KIF2A Kinesin-like protein in Sus scrofa [A0A286ZJI6]

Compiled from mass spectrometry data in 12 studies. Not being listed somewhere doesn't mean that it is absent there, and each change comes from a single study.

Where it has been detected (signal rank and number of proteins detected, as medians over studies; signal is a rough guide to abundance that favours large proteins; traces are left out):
- caudate nucleus; no. 810 of 5100 (1 study)
- cerebral cortex; no. 1100 of 4600 (1 study)
- granulosa cells; no. 1200 of 3700 (2 studies, 850 to 1500)
- left ventricle; no. 1500 of 5000 (1 study)
- right atrium; no. 1700 of 5200 (1 study)
- pancreatic ductal organoids; no. 2200 of 8300 (1 study)
- left atrium; no. 1900 of 5200 (1 study)
- IPEC-J2 cells (Sus scrofa with Salmonella enterica); no. 1200 of 2100 (1 study)
- IPEC-J2 cells; no. 1200 of 2000 (1 study)
- right ventricle; no. 2000 of 5000 (1 study)
- anterior pituitary cells; no. 2400 of 6400 (1 study)
- pituitary gland; no. 2500 of 6400 (1 study)
- lung; no. 2700 of 6100 (1 study)
- pancreas; no. 3200 of 6500 (2 studies, 3000 to 3500)
- lung; no. 3100 of 4600 (1 study)